# Mus musculus Fbxw20 F-box and WD-40 domain protein 12

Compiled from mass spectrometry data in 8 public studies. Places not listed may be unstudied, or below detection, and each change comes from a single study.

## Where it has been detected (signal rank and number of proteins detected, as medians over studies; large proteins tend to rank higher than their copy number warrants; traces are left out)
- MII oocytes — rank 180 of 1800 (2 studies, 66 to 300)
- full-grown oocytes — rank 480 of 4200 (1 study)
- oocytes — rank 450 of 1500 (3 studies, 89 to 470)
- oocytes and preimplantation embryos — rank 780 of 2600 (1 study)
- mini-oocytes — rank 4200 of 6000 (1 study)

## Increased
- oocytes isolated from mouse ovaries | postnatal day 10 vs day 5 | 3.1× (n=6)
- oocytes isolated from mouse ovaries | postnatal day 15 vs day 10 | 2× (n=6)

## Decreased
- oocyte-like cells (mini-oocytes) induced in culture from mouse embryonic stem cells vs fully grown oocytes collected from ovaries of mice | 4F mini-oocytes (day 21) vs in vivo fully grown oocytes | 68× (n=3)
- oocyte-like cells (mini-oocytes) induced in culture from mouse embryonic stem cells vs fully grown oocytes collected from ovaries of mice | 8F mini-oocytes (day 21) vs in vivo fully grown oocytes | 44× (n=3)